# Proteome of the defensive slime of the striped pyjama squid Sepioloidea lineolata (1 to 204 of 408)

Slime released by the striped pyjama squid was collected and analysed. Like other bottletail squids, this species produces large volumes of viscous slime when stressed. Proteins were identified against a transcriptome assembled from several tissues and the slime itself, so many entries have no known homologue or carry names inferred from distant relatives.

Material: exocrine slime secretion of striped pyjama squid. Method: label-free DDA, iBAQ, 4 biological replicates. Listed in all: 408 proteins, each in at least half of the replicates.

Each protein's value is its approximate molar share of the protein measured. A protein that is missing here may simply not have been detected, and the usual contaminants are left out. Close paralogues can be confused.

| Gene or accession | Protein | Share (ppm) |
| --- | --- | --- |
| m.46492 |  | 480000 |
| m.35342 |  | 420000 |
| m.46709 | SUMO-activating enzyme subunit 2 | 34000 |
| m.12579 |  | 15000 |
| m.50492 |  | 6000 |
| m.33474 |  | 4900 |
| TRINITY_DN64430_c0_g2_i1_frame_5_orf_1 |  | 4700 |
| m.30291 | Histone H4 | 2900 |
| TRINITY_DN64430_c0_g1_i1_frame_5_orf_1 |  | 2700 |
| m.25183 | Neuroendocrine convertase 1 | 2700 |
| m.36869 | Crystallin J1A | 2000 |
| m.27182 | 70 kDa neurofilament protein | 1600 |
| m.34797 | Histone H2B type 2-E | 1600 |
| m.15335 | Calmodulin-2 | 1200 |
| m.41732 | Histone H2A | 1100 |
| m.49337 | Actin, adductor muscle | 1100 |
| m.44979 | Retinol dehydrogenase 12 | 840 |
| m.9495 | Putative aminopeptidase W07G4.4 | 810 |
| m.44789 | Synaptic vesicle membrane protein VAT-1 homolog-like | 790 |
| m.14926 | Carboxypeptidase E | 790 |
| m.16675 | 60 kDa neurofilament protein | 560 |
| m.33884 | Glutathione S-transferase Mu 1 | 510 |
| m.44541 | Gelsolin-like protein 2 | 470 |
| m.41599 | Barrier-to-autointegration factor | 430 |
| m.12553 | Histone H1.0 | 430 |
| m.9324 | Histone H3 | 430 |
| m.50204 |  | 330 |
| m.44735 | Angiotensin-converting enzyme | 330 |
| m.19542 | Calmodulin | 320 |
| m.48570 | Protocadherin-19 | 310 |
| m.27226 | Actin, cytoplasmic 1 | 310 |
| m.39483 | Nucleoside diphosphate kinase {ECO:0000255 | 290 |
| m.48568 | Protocadherin-17 | 280 |
| m.47078 | Universal stress protein in QAH/OAS sulfhydrylase 3'region | 280 |
| m.30992 | Peptidyl-alpha-hydroxyglycine alpha-amidating lyase 2 | 260 |
| m.37066 | Calpain-9 | 260 |
| m.40463 | Protein-glutamine gamma-glutamyltransferase K | 230 |
| m.31746 | Tubulin beta chain | 220 |
| m.22477 | WSC domain-containing protein 2 | 210 |
| m.45051 | Gelsolin-like protein 2 | 200 |
| m.34847 | Glyceraldehyde-3-phosphate dehydrogenase | 190 |
| m.46098 | ADP,ATP carrier protein | 180 |
| m.31551 | Ubiquitin-40S ribosomal protein S27a | 170 |
| m.16532 | UPF0764 protein C16orf89 homolog | 160 |
| m.48888 | Calmodulin | 150 |
| m.29354 | Ras-related protein Rab-1A | 140 |
| m.14476 | Glutaredoxin-1 | 130 |
| m.5570 | Profilin-1B | 120 |
| m.36707 | Tumor protein D52 | 120 |
| m.22582 | CD63 antigen | 110 |
| m.20246 | Calmodulin | 110 |
| m.18089 |  | 93 |
| m.27463 | Peroxiredoxin-6 | 92 |
| m.50479 | Thioredoxin-1 | 91 |
| m.29305 | Melanotransferrin | 86 |
| m.46952 | Glutamine synthetase | 84 |
| m.20475 | Moesin | 80 |
| m.32347 |  | 80 |
| m.50409 | Galectin-6 | 75 |
| m.33630 | Poly(rC)-binding protein 3 | 74 |
| m.28728 | Myosin-2 essential light chain | 72 |
| m.60333 |  | 72 |
| m.24465 | Ras-related protein Rap-1b | 67 |
| m.32262 | Peptidylglycine alpha-hydroxylating monooxygenase | 67 |
| m.26881 | Peroxiredoxin-5, mitochondrial | 64 |
| m.32836 |  | 63 |
| m.20725 | Plastin-2 | 62 |
| m.37589 | Peptidyl-prolyl cis-trans isomerase | 61 |
| m.33606 | Calmodulin-like protein 4 | 56 |
| m.34947 | Caspase-7 | 56 |
| m.50544 | Bifunctional glutamate/proline--tRNA ligase | 52 |
| m.42030 | Ras-related protein Rab-2 | 52 |
| m.26744 | Opioid growth factor receptor | 52 |
| m.43084 | Tubulin beta chain | 51 |
| m.37575 | Heat shock cognate 71 kDa protein | 51 |
| m.21430 | Histone H2B, gonadal | 50 |
| m.20963 | Dihydropyrimidinase | 50 |
| m.22083 | 4-hydroxybutyrate coenzyme A transferase | 49 |
| m.17417 | Glutathione S-transferase | 49 |
| m.18949 | Protein disulfide-isomerase | 48 |
| m.20070 | Xaa-Pro dipeptidase | 47 |
| m.2558 |  | 47 |
| m.42695 | Lamin-B1 | 46 |
| m.47529 | Myophilin | 46 |
| m.41250 | Deoxynucleoside triphosphate triphosphohydrolase SAMHD1 | 46 |
| m.30062 | Receptor expression-enhancing protein 5 | 45 |
| m.39527 | Protocadherin Fat 4 | 44 |
| m.27455 | Sodium/calcium exchanger 2 | 44 |
| m.4089 | Carbonyl reductase | 44 |
| TRINITY_DN54951_c0_g1_i1_frame_1_orf_1 |  | 40 |
| m.23751 | Probable phosphoglycerate mutase | 40 |
| m.17689 | Argininosuccinate synthase | 40 |
| m.25456 | 60S ribosomal protein L34 | 39 |
| m.41450 | Calpain-A | 37 |
| m.16874 | Annexin A4 | 35 |
| m.50208 |  | 34 |
| m.18708 | Protein disulfide-isomerase A3 | 34 |
| m.42172 | Kyphoscoliosis peptidase | 33 |
| m.15062 | Xaa-Pro aminopeptidase 1 | 33 |
| m.39958 | von Willebrand factor A domain-containing protein 8 | 32 |
| m.50507 |  | 32 |
| m.37312 | Myosin heavy chain, non-muscle | 31 |
| m.26029 | Syntenin-1 | 29 |
| m.36549 | Acidic mammalian chitinase | 29 |
| m.45896 | Tubulin alpha-1D chain | 28 |
| m.30795 | 40S ribosomal protein S8 | 27 |
| m.57109 |  | 27 |
| m.32567 | 14-3-3 protein epsilon | 27 |
| m.10439 | CD109 antigen | 27 |
| m.2711 |  | 27 |
| m.41753 | Major vault protein {ECO:0000312 | 27 |
| m.10911 | 40S ribosomal protein S15 | 27 |
| m.5414 | Small nuclear ribonucleoprotein Sm D3 | 26 |
| m.14553 | Sideroflexin-2 | 26 |
| m.45915 | Tubulin alpha-1A chain | 26 |
| m.38140 | E3 ubiquitin-protein ligase mib1 | 25 |
| m.30113 | 14-3-3 protein zeta | 25 |
| m.49144 | Ras-related protein Rab-5B | 24 |
| m.47266 | 70 kDa neurofilament protein | 24 |
| m.439 | Protein casc4 | 23 |
| m.26166 | 60S ribosomal protein L4-B | 23 |
| m.11591 | Rab GDP dissociation inhibitor alpha | 23 |
| m.38029 | Glutamine--fructose-6-phosphate aminotransferase | 22 |
| m.50499 |  | 22 |
| m.42784 | Elongation factor 1-alpha | 21 |
| m.12668 | Ganglioside GM2 activator | 21 |
| m.46440 |  | 21 |
| m.51437 | Cofilin | 21 |
| m.17628 | Na(+)/H(+) exchange regulatory cofactor NHE-RF1 | 20 |
| m.26049 | D-beta-hydroxybutyrate dehydrogenase, mitochondrial | 20 |
| m.13674 | Annexin A7 | 20 |
| m.24684 | Cytosolic non-specific dipeptidase | 20 |
| m.58233 |  | 19 |
| m.46097 | Leukotriene A-4 hydrolase | 19 |
| m.47396 | ADP-ribosylation factor 2 | 19 |
| m.32849 | 60S ribosomal protein L24 | 19 |
| m.7685 | 40S ribosomal protein S7 | 19 |
| m.36696 |  | 18 |
| m.51460 | Cytosol aminopeptidase | 18 |
| m.11830 | Adenosylhomocysteinase A | 18 |
| m.18293 | 60S ribosomal protein L27 | 18 |
| m.52629 | Superoxide dismutase | 18 |
| m.9110 | Mechanosensory protein 2 | 17 |
| m.50503 |  | 17 |
| m.18919 | Phospholipase B-like 1 | 17 |
| m.19436 | Inositol monophosphatase 1 | 17 |
| m.25471 | Aquaporin-4 | 17 |
| m.27702 | Myoferlin | 16 |
| m.50746 |  | 16 |
| m.23867 | Kyphoscoliosis peptidase | 15 |
| m.25824 | Transketolase | 15 |
| m.45052 | Gelsolin-like protein 2 | 14 |
| m.54646 | Proteasome subunit beta type-4 | 14 |
| m.18697 | Neurofascin | 14 |
| m.62052 | ATP synthase F(0) complex subunit B1, mitochondrial | 14 |
| m.50491 |  | 14 |
| m.21177 | 14-3-3 protein epsilon | 14 |
| m.44487 | Band 4.1-like protein 3 | 14 |
| m.24245 | Tetraspanin-8 | 14 |
| m.46247 | 40S ribosomal protein S4 | 14 |
| m.7243 | Opioid growth factor receptor-like protein 1 | 14 |
| m.40038 | Aconitate hydratase, mitochondrial | 14 |
| m.47680 | Spectrin beta chain | 13 |
| m.14680 | 40S ribosomal protein S23 | 13 |
| m.50223 |  | 13 |
| m.43870 | Elongation factor 2 | 13 |
| m.50219 |  | 13 |
| m.33457 | Voltage-dependent anion-selective channel protein 2 | 13 |
| m.61227 | Heme-binding protein 2 | 12 |
| m.29763 | Glutathione S-transferase A | 12 |
| m.31497 | Aspartyl aminopeptidase | 12 |
| m.27057 | Peroxiredoxin 1 | 12 |
| m.40241 |  | 12 |
| m.41983 | Ras-related protein Rab6 {ECO:0000312 | 12 |
| m.11895 | Arginase-1 | 12 |
| m.41633 | Rho GDP-dissociation inhibitor 2 | 12 |
| m.61087 | Probable glutathione S-transferase | 11 |
| m.41420 | Nicotinate phosphoribosyltransferase | 11 |
| m.32946 | Poly(U)-specific endoribonuclease | 11 |
| m.48845 | Probable assembly chaperone of rpl4 {ECO:0000305} | 11 |
| m.28249 | Probable methylmalonate-semialdehyde dehydrogenase | 11 |
| m.54400 | Superoxide dismutase | 11 |
| m.36124 | N(G),N(G)-dimethylarginine dimethylaminohydrolase 1 | 11 |
| m.18387 | 60S ribosomal protein L11 | 11 |
| m.41594 | Heat shock protein HSP 90-alpha 1 | 10 |
| m.25454 | Hydroxyacyl-coenzyme A dehydrogenase, mitochondrial | 10 |
| m.49664 | Ankyrin-2 | 10 |
| m.13373 | Peptidyl-prolyl cis-trans isomerase FKBP2 | 10 |
| m.54047 | V-type proton ATPase 116 kDa subunit a isoform 1 | 9.8 |
| m.23017 | Protein deglycase DJ-1 {ECO:0000303 | 9.8 |
| m.44102 | Splicing factor 3A subunit 1 | 9.7 |
| m.43800 | Beta-mannosidase | 9.2 |
| m.12334 | Heterogeneous nuclear ribonucleoproteins A2/B1 | 9.2 |
| m.32240 | Tripartite motif-containing protein 2 | 8.9 |
| m.18939 | Serine/threonine-protein kinase PAK 2 | 8.9 |
| m.405 | Phospholipase D3 | 8.8 |
| m.9641 | Heterogeneous nuclear ribonucleoprotein A1 | 8.7 |
| m.48233 | Phosphate-regulating neutral endopeptidase | 8.7 |
| m.7445 | 60S ribosomal protein L10a-2 | 8.7 |
| m.31487 | Proteasome subunit alpha type-3 | 8.7 |
| m.1276 |  | 8.6 |
| m.47900 |  | 8.4 |
| m.46063 | von Willebrand factor A domain-containing protein 5A | 8.1 |
| m.25608 |  | 8.1 |

Two unannotated proteins account for the bulk of the measured signal, pointing to slime components with no recognisable counterpart in other animals. Among the annotated entries are several prohormone-processing and peptidase enzymes: neuroendocrine convertase 1, carboxypeptidase E, peptidyl-alpha-hydroxyglycine alpha-amidating lyase and angiotensin-converting enzyme. Histones and cytoskeletal proteins at lower levels suggest some cellular material is shed into the secretion.